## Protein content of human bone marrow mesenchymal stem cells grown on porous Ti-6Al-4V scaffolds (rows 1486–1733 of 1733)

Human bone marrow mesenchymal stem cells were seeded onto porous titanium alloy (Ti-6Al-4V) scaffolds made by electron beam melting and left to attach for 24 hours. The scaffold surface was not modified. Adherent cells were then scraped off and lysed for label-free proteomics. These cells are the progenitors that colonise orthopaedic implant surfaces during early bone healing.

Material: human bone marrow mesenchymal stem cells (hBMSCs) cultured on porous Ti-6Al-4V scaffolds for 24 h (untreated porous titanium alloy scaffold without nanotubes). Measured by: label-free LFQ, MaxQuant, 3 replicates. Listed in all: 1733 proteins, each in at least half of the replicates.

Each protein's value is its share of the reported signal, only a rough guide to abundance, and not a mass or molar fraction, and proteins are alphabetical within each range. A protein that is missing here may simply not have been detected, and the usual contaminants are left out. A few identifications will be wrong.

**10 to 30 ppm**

AAK1
AAR2
ABCF1
ACACA
ACSS2
ACY1
ADD1
AHCYL2/AHCYL1
AIDA
ALDH16A1
AP1G1
AP1M1
ARMT1
ATP13A1
BAG6
BGN
C3
CARM1
CBS
CCAR2
CDC42EP3
CDK5RAP3
CISD2
CKAP5
CLIP1
COASY
CPNE3
CSDE1
CTBP1
CYP51A1
DAB2
DBT
DDB1
DDR2
DFFA
DHX15
DNAJC10
DNPEP
DOCK5
DOCK7
DSP
DST
ECE1
ECPAS
EDC4
EIF4G2
EMC1
ENG
EPB41L2
EPG5
ERAP1
EXOC6B
FAM120A
FAM98B
FYCO1
GALM
GBF1
GFM1
GLUL
GNL1
GOLGB1
GOPC
H6PD
HACD3
HDHD2
HECTD3
HM13
HNRNPH3
HNRNPUL1
HOOK3
IGBP1
IGF2R
IL6ST
INF2
INPPL1
IPO7
ITGA1
ITGA2
KMT2C
LAMB1
LAMC1
LMOD1
LRRC40
LUM
MAN2B1
MAP7D1
MAPK14
MATR3
ME2
MINPP1
MRPL37
MRPS27
MRPS9
MTCH1
MTREX
MTX1
MX1
MYO18A
MYO1B
MYO1E
NAA15
NAE1
NAGLU
NCSTN
NFKB2
NIBAN1
NNT
NPC1
NUP93
OGDH
OGFR
OPA1
P3H4
PARP4
PARVA
PBXIP1
PC
PDXDC1
PFKM
PGM2L1
PIGS
PIGT
PITRM1
PLXNB2
PNPLA6
POGLUT3
POLR1C
PPP2R5D
PRKCA
PRPSAP2
PSPC1
Q6ZSR9, Uncharacterized protein FLJ45252
RAB31/RAB22A
RAI14
RANGAP1
RBM12
ROCK2
SCFD2
SCIN
SCYL1
SDSL
SEC23IP
SEC24A
SEC24C
SEC61A1/SEC61A2
SEL1L
SERPINB9
SF3A2
SH3PXD2B
SKIC3
SLC12A4
SLC2A3/SLC2A14
SMR3B
SRRM2
STT3B
TAP1
TBCE
TCEA1
TIMM50
TJP1
TJP2
TM9SF4
TMEM126A
TNC
TNKS1BP1
TNS1
TOR1A
TPP2
TRIM25
TRIP13
TRNT1
UBA2
UBR4
UNC45A
UPF1
USP9X/USP9Y
UTRN
VPS16
VPS36
WASF2
XRN2
YIPF5
ZC3H15
ZPR1

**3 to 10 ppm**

ABCC4
ARAP1
CAMK2D/CAMK2A
CC2D1B
CCDC80
CD109
CEMIP2
CERS2
CNOT1
COPG2
DDX46
DIAPH1
EFL1
EFTUD2
ENAH
FHOD1
FOCAD
FSTL1
GLG1
GOLGA2
GOLGA4
IPO9
LNPEP
MAN2A1
MCM3
MMS19
MTOR
NEXN
PARP14
PI4KA/PI4KAP1
PIK3C3
PKN1
PKN2
PLA2G4A
PLCB3
PRPF8
PRRC2A
PSME4
RAB3GAP1
RELCH
SART3
SEC63
SF3B2
SF3B3
SKIC2
SLC4A7
SLK
SPAG9
STRIP1
TBCD
TCAF1
TPR
TRHDE
TRIO
UACA
UBAP2L
USP10
WASHC2C/WASHC2A
WASHC4

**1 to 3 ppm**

AGL
GTF2I
LMF2
MON2
SLC12A9